## Spermidine/spermine N1-acetyltransferase family member 2 (Sat2) in Rattus norvegicus [A0A0G2K1J8]

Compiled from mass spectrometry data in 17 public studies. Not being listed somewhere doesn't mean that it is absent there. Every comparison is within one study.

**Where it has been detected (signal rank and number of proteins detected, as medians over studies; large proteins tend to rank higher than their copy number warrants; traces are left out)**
• kidney [rank 670 of 7300 (3 studies, 460 to 2700)]
• urine [rank 520 of 1900 (1 study)]
• nucleus accumbens [rank 2100 of 5900 (2 studies, 1700 to 2400)]
• medial prefrontal cortex [rank 2200 of 4500 (1 study)]
• lung [rank 2900 of 7600 (2 studies, 1500 to 4400)]
• hippocampus [rank 2800 of 6800 (4 studies, 2000 to 3600)]
• neurointermediate lobe of pituitary [rank 3100 of 7000 (1 study)]
• frontal cortex [rank 3100 of 6700 (1 study)]
• heart [rank 3200 of 6700 (1 study)]
• left atrium [rank 3000 of 5600 (1 study)]
• right atrium [rank 3100 of 5700 (1 study)]
• right ventricle [rank 3200 of 5300 (1 study)]
• left ventricle [rank 3300 of 5400 (1 study)]
• trigeminal ganglion [rank 3200 of 4800 (1 study)]
• cultured neuronal cells [rank 4100 of 6300 (1 study)]

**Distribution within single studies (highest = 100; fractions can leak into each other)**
• kidney 100, testis 42, lung 28

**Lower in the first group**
• neonatal rat ventricular myocytes in culture; Tbx18 transduction vs GFP transduction: 1.4-fold (n=5)

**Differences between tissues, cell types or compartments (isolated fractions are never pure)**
• Rattus norvegicus brain; synaptic vesicle fraction vs synaptosome fraction: 7-fold higher (n=3)
• Rattus norvegicus; lung vs kidney: 3.8-fold lower (n=4)
• Rattus norvegicus; testis vs kidney: 2.3-fold lower (n=4)